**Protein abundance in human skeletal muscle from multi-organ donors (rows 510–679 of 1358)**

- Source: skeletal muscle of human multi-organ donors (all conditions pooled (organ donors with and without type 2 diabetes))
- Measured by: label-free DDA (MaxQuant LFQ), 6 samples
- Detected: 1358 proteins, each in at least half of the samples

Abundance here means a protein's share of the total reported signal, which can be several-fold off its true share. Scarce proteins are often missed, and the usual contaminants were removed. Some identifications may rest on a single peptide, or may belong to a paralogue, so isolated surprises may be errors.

HSP90AB2P (Putative heat shock protein HSP 90-beta 2): 44 ppm, detected in 5 of 6; RAB10 (Ras-related protein Rab-10): 43 ppm; LDHB (L-lactate dehydrogenase B chain): 43 ppm; H1-0 (Histone H1.0): 43 ppm; PHKG1 (Phosphorylase b kinase gamma catalytic chain, skeletal muscle/heart isoform): 43 ppm; ALDH9A1 (4-trimethylaminobutyraldehyde dehydrogenase): 43 ppm; HNRNPH1 (Heterogeneous nuclear ribonucleoprotein H): 43 ppm; LAMB2 (Laminin subunit beta-2): 43 ppm; AOC3 (Amine oxidase [copper-containing] 3): 43 ppm; C1QBP (Complement component 1 Q subcomponent-binding protein, mitochondrial): 43 ppm; SQSTM1 (Sequestosome-1): 42 ppm; H2AZ2/H2AZ1 (Histone H2A.V): 42 ppm; DCXR (L-xylulose reductase): 42 ppm; OTUB1 (Ubiquitin thioesterase OTUB1): 42 ppm; SAMM50 (Sorting and assembly machinery component 50 homolog): 42 ppm; ANXA11 (Annexin A11): 41 ppm; MYH8 (Myosin-8): 41 ppm; LANCL1 (Glutathione S-transferase LANCL1): 41 ppm.
PRDX5 (Peroxiredoxin-5, mitochondrial): 41 ppm; HNRNPM (Heterogeneous nuclear ribonucleoprotein M): 41 ppm; JPH1 (Junctophilin-1): 41 ppm; IGHA1 (Immunoglobulin heavy constant alpha 1): 41 ppm; WARS1 (Tryptophan--tRNA ligase, cytoplasmic): 41 ppm; RPL10A (Large ribosomal subunit protein uL1): 41 ppm; LRRC47 (Leucine-rich repeat-containing protein 47): 40 ppm; NDUFS6 (NADH dehydrogenase [ubiquinone] iron-sulfur protein 6, mitochondrial): 40 ppm; MYL6 (Myosin light polypeptide 6): 40 ppm; NID2 (Nidogen-2): 40 ppm, detected in 5 of 6; SVIL (Supervillin): 40 ppm; CHCHD3 (MICOS complex subunit MIC19): 40 ppm; PGAM1 (Phosphoglycerate mutase 1): 40 ppm; RTCB (RNA-splicing ligase RtcB homolog): 40 ppm, detected in 5 of 6; FABP5 (Fatty acid-binding protein 5): 39 ppm; XRCC5 (X-ray repair cross-complementing protein 5): 39 ppm; PSMB5 (Proteasome subunit beta type-5): 39 ppm; GLOD4 (Glyoxalase domain-containing protein 4): 39 ppm.
EIF4G1 (Eukaryotic translation initiation factor 4 gamma 1): 39 ppm; HBG2 (Hemoglobin subunit gamma-2): 39 ppm, detected in 4 of 6; NDUFA8 (NADH dehydrogenase [ubiquinone] 1 alpha subcomplex subunit 8): 39 ppm; ABHD14B (Putative protein-lysine deacylase ABHD14B): 39 ppm; CLIP1 (CAP-Gly domain-containing linker protein 1): 39 ppm; MTPN (Myotrophin): 38 ppm; OPA1 (Dynamin-like GTPase OPA1, mitochondrial): 38 ppm; PSMD13 (26S proteasome non-ATPase regulatory subunit 13): 38 ppm; PSME1 (Proteasome activator complex subunit 1): 38 ppm; H3-7 (Histone H3-7): 38 ppm, detected in 3 of 6; MLIP (Muscular LMNA-interacting protein): 38 ppm; MACROH2A1 (Core histone macro-H2A.1): 38 ppm; TAGLN (Transgelin): 38 ppm, detected in 4 of 6; PSMB3 (Proteasome subunit beta type-3): 38 ppm; PLPBP (Pyridoxal phosphate homeostasis protein): 38 ppm; SGCA (Alpha-sarcoglycan): 38 ppm; PGD (6-phosphogluconate dehydrogenase, decarboxylating): 38 ppm; RPS19 (Small ribosomal subunit protein eS19): 37 ppm.
PRPS1 (Ribose-phosphate pyrophosphokinase 1): 37 ppm; RAB21 (Ras-related protein Rab-21): 37 ppm, detected in 5 of 6; ETFB (Electron transfer flavoprotein subunit beta): 37 ppm; MYL12A/MYL12B (Myosin regulatory light chain 12A): 37 ppm; ANXA1 (Annexin A1): 37 ppm; ACTA2/ACTG2 (Actin, aortic smooth muscle): 37 ppm, detected in 3 of 6; GSR (Glutathione reductase, mitochondrial): 37 ppm; CCT3 (T-complex protein 1 subunit gamma): 37 ppm; RPLP0/RPLP0P6 (Large ribosomal subunit protein uL10): 36 ppm; UQCRH (Cytochrome b-c1 complex subunit 6, mitochondrial): 36 ppm; RPL6 (Large ribosomal subunit protein eL6): 36 ppm; COQ7 (NADPH-dependent 3-demethoxyubiquinone 3-hydroxylase, mitochondrial): 36 ppm; ARL8A (ADP-ribosylation factor-like protein 8A): 36 ppm; NDUFS4 (NADH dehydrogenase [ubiquinone] iron-sulfur protein 4, mitochondrial): 36 ppm; CAND2 (Cullin-associated NEDD8-dissociated protein 2): 36 ppm; FBN1 (Fibrillin-1): 36 ppm; DDX1 (ATP-dependent RNA helicase DDX1): 35 ppm; SCG2 (Secretogranin-2): 35 ppm, detected in 5 of 6.
USO1 (General vesicular transport factor p115): 35 ppm; NAXD (ATP-dependent (S)-NAD(P)H-hydrate dehydratase): 35 ppm; RHOA/RHOC (Transforming protein RhoA): 35 ppm; PTGES3 (Prostaglandin E synthase 3): 35 ppm; CAMK2B (Calcium/calmodulin-dependent protein kinase type II subunit beta): 35 ppm, detected in 5 of 6; YBX1 (Y-box-binding protein 1): 35 ppm; DDX3X (ATP-dependent RNA helicase DDX3X): 35 ppm, detected in 5 of 6; PDCD5 (Programmed cell death protein 5): 35 ppm; CAB39 (Calcium-binding protein 39): 35 ppm; USP14 (Ubiquitin carboxyl-terminal hydrolase 14): 35 ppm; SNTA1 (Alpha-1-syntrophin): 35 ppm; AKR7A2 (Aflatoxin B1 aldehyde reductase member 2): 35 ppm, detected in 5 of 6; RPN1 (Dolichyl-diphosphooligosaccharide--protein glycosyltransferase subunit 1): 34 ppm; NT5C3A (Cytosolic 5'-nucleotidase 3A): 34 ppm; CCT5 (T-complex protein 1 subunit epsilon): 34 ppm; ARHGDIA (Rho GDP-dissociation inhibitor 1): 34 ppm, detected in 5 of 6; EIF1 (Eukaryotic translation initiation factor 1): 34 ppm; HSPB3 (Heat shock protein beta-3): 34 ppm, detected in 5 of 6.
MTHFD1 (C-1-tetrahydrofolate synthase, cytoplasmic): 34 ppm; STRAP (Serine-threonine kinase receptor-associated protein): 34 ppm; ETFDH (Electron transfer flavoprotein-ubiquinone oxidoreductase, mitochondrial): 34 ppm; YBX3 (Y-box-binding protein 3): 34 ppm; DCTN1 (Dynactin subunit 1): 34 ppm; NDUFA10 (NADH dehydrogenase [ubiquinone] 1 alpha subcomplex subunit 10, mitochondrial): 33 ppm; LRPPRC (Leucine-rich PPR motif-containing protein, mitochondrial): 33 ppm; UCHL3 (Ubiquitin carboxyl-terminal hydrolase isozyme L3): 33 ppm; NID1 (Nidogen-1): 33 ppm; ALDH1L1 (Cytosolic 10-formyltetrahydrofolate dehydrogenase): 33 ppm; MAPT (Microtubule-associated protein tau): 33 ppm; RPL17 (Large ribosomal subunit protein uL22): 33 ppm; ME1 (NADP-dependent malic enzyme): 33 ppm; PRKAB2 (5'-AMP-activated protein kinase subunit beta-2): 33 ppm; ARF4 (ADP-ribosylation factor 4): 33 ppm; RTRAF (RNA transcription, translation and transport factor protein): 33 ppm; BSG (Basigin): 32 ppm; NDUFA13 (NADH dehydrogenase [ubiquinone] 1 alpha subcomplex subunit 13): 32 ppm.
MPI (Mannose-6-phosphate isomerase): 32 ppm, detected in 5 of 6; DARS1 (Aspartate--tRNA ligase, cytoplasmic): 32 ppm; PSMD6 (26S proteasome non-ATPase regulatory subunit 6): 32 ppm; SGCG (Gamma-sarcoglycan): 32 ppm, detected in 5 of 6; SDHB (Succinate dehydrogenase [ubiquinone] iron-sulfur subunit, mitochondrial): 32 ppm; VAPB (Vesicle-associated membrane protein-associated protein B/C): 32 ppm; NAPA (Alpha-soluble NSF attachment protein): 32 ppm; S100A13 (Protein S100-A13): 32 ppm; PHB2 (Prohibitin-2): 32 ppm; ITGB1 (Integrin beta-1): 31 ppm; FTL (Ferritin light chain): 31 ppm; UPF1 (Regulator of nonsense transcripts 1): 31 ppm, detected in 4 of 6; TCEAL3 (Transcription elongation factor A protein-like 3): 31 ppm, detected in 5 of 6; MAPRE3 (Microtubule-associated protein RP/EB family member 3): 31 ppm; DCPS (m7GpppX diphosphatase): 31 ppm; HEBP2 (Heme-binding protein 2): 31 ppm, detected in 5 of 6; DHRS7 (Dehydrogenase/reductase SDR family member 7): 31 ppm; PSMB7 (Proteasome subunit beta type-7): 31 ppm.
RPS15A (Small ribosomal subunit protein uS8): 31 ppm, detected in 5 of 6; APCS (Serum amyloid P-component): 31 ppm, detected in 5 of 6; MAPK1 (Mitogen-activated protein kinase 1): 30 ppm; PSMB1 (Proteasome subunit beta type-1): 30 ppm; PGRMC2 (Membrane-associated progesterone receptor component 2): 30 ppm; NSFL1C (NSFL1 cofactor p47): 30 ppm; ALDH2 (Aldehyde dehydrogenase, mitochondrial): 30 ppm; RPS23 (Small ribosomal subunit protein uS12): 30 ppm; TBCA (Tubulin-specific chaperone A): 30 ppm, detected in 5 of 6; UBXN1 (UBX domain-containing protein 1): 30 ppm, detected in 5 of 6; TUBB2B (Tubulin beta-2B chain): 30 ppm; OXSR1 (Serine/threonine-protein kinase OSR1): 30 ppm; HSPE1-MOB4 (10 kDa heat shock protein, mitochondrial): 30 ppm; RDX (Radixin): 30 ppm; CDC42 (Cell division control protein 42 homolog): 29 ppm; CAMK2A (Calcium/calmodulin-dependent protein kinase type II subunit alpha): 29 ppm; CUTC (Copper homeostasis protein cutC homolog): 29 ppm, detected in 5 of 6; PCBD2 (Pterin-4-alpha-carbinolamine dehydratase 2): 29 ppm.
MT-CYB (Cytochrome b): 29 ppm, detected in 5 of 6; ACADS (Short-chain specific acyl-CoA dehydrogenase, mitochondrial): 29 ppm; HNRNPDL (Heterogeneous nuclear ribonucleoprotein D-like): 29 ppm, detected in 4 of 6; COX8A (Cytochrome c oxidase subunit 8A, mitochondrial): 29 ppm; KARS1 (Lysine--tRNA ligase): 29 ppm; CACNG1 (Voltage-dependent calcium channel gamma-1 subunit): 29 ppm, detected in 5 of 6; NDUFS2 (NADH dehydrogenase [ubiquinone] iron-sulfur protein 2, mitochondrial): 29 ppm; APOB (Apolipoprotein B-100): 29 ppm; PSMB2 (Proteasome subunit beta type-2): 29 ppm; ALDH1B1 (Aldehyde dehydrogenase X, mitochondrial): 28 ppm; RPS9 (Small ribosomal subunit protein uS4): 28 ppm; S100A16 (Protein S100-A16): 28 ppm; TMT1A (Thiol S-methyltransferase TMT1A): 28 ppm; USP5 (Ubiquitin carboxyl-terminal hydrolase 5): 28 ppm; PSMA3 (Proteasome subunit alpha type-3): 28 ppm; EIF3J (Eukaryotic translation initiation factor 3 subunit J): 28 ppm; XRCC6 (X-ray repair cross-complementing protein 6): 28 ppm; CYB5A (Cytochrome b5): 28 ppm.
KRT19 (Keratin, type I cytoskeletal 19): 28 ppm; BTF3L4 (Transcription factor BTF3 homolog 4): 28 ppm, detected in 5 of 6; TNXB (Tenascin-X): 28 ppm, detected in 5 of 6; SLC25A6 (ADP/ATP translocase 3): 28 ppm, detected in 5 of 6; IMPA2 (Inositol monophosphatase 2): 27 ppm, detected in 5 of 6; RAB11B (Ras-related protein Rab-11B): 27 ppm; RPL7A (Large ribosomal subunit protein eL8): 27 ppm; RPS10: 27 ppm.